# LOC100791527 – Protein transport protein SEC23 in Glycine max

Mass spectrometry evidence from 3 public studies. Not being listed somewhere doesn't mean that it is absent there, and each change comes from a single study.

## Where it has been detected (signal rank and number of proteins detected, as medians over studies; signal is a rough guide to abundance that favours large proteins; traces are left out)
- seed	no. 1600 of 3500 (1 study)
- leaf	no. 2900 of 7200 (1 study)
- root	no. 3400 of 5500 (1 study)